## Cavia porcellus Uncharacterized protein (SORBS3) [H0UVH4]

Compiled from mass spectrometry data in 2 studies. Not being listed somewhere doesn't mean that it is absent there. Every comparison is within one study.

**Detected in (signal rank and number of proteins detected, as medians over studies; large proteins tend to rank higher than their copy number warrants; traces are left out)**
choroid: rank 1700 of 6700 (1 study)
sclera: rank 2000 of 6100 (1 study)

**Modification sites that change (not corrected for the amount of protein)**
S383 phosphorylation (XP_012998975.1): left ventricle free wall of guinea pig hearts | aortic constriction plus isoproterenol heart failure vs sham control | 1.3-fold lower (n=4)